== Proteins co-immunoprecipitated with Stonewall (Stwl) from Drosophila melanogaster Kc167 cells ==

Stonewall (Stwl) is a Drosophila nuclear protein with MADF and BESS domains, needed for germline stem cell maintenance and linked to heterochromatin and repression of transcription. Lysates of Kc167 cells, an embryonic Drosophila cell line, were immunoprecipitated with an antibody against Stwl or with non-specific rabbit IgG as a control. Bound proteins were digested on the beads and measured by label-free mass spectrometry, so proteins enriched in the Stwl pull-down are candidate partners of Stwl.

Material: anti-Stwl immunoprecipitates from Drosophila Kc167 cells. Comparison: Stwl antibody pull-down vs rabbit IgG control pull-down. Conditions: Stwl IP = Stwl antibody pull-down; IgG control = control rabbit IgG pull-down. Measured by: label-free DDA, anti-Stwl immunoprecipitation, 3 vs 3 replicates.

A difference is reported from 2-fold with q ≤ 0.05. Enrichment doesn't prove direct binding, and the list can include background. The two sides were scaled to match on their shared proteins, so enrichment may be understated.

Of 2516 proteins tested, 16 were enriched.

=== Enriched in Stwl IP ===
  Klp3A, EG:BACR25B3.9 protein [Q9XZ29] — 210×, 3/3 agree
  Nup214, Nuclear pore complex protein Nup214 [Q9W1X4] — 71×, 3/3 agree
  mbo, Nuclear pore complex protein Nup88 [Q9GYU8] — 16×, 3/3 agree
  Nup62, Nuclear pore glycoprotein p62 [Q7JXF5] — 8.3×, 3/3 agree
  ctp/Cdlc2, Dynein light chain 1, cytoplasmic [Q24117] — 7.8×, 3/3 agree
  Dmel\CG16896, LD44910p [Q9W0Z4] — 7.3×, 3/3 agree
  EndoGI, Endonuclease G inhibitor, isoform A [Q9V3V9] — 6.4×, 3/3 agree
  vir, Protein virilizer [Q9W1R5] — 4.8×, 3/3 agree
  eIF3j, Eukaryotic translation initiation factor 3 subunit J [Q7K550] — 4.1×, 3/3 agree
  pont, RuvB-like helicase 1 [Q9VH07] — 3.8×, 3/3 agree
  RnrS, Ribonucleoside-diphosphate reductase subunit M2 [P48592] — 3.8×, 3/3 agree
  Mgtor, Nucleoprotein TPR [A1Z8P9] — 3.2×, 3/3 agree
  Spt5, Transcription elongation factor SPT5 [Q9V460] — 3.1×, 3/3 agree
  rept, RuvB-like helicase 2 [Q9V3K3] — 3×, 3/3 agree
  Ndf, Cytokine-like nuclear factor N-PAC [Q8T079] — 2.5×, 3/3 agree

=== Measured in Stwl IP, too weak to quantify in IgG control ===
  stwl, LD17962p [Q9VUE5] — 3/3 replicates

Stwl itself was detected only in the Stwl pull-down and not in the IgG control. Several nuclear pore complex components are enriched with it: Nup214, Nup88 (mbo), Nup62 and the nuclear basket protein TPR (Mgtor). The kinesin Klp3A shows by far the strongest enrichment, and the two RuvB-like helicases, pont and rept, are also enriched; co-precipitation does not show whether any of these bind Stwl directly.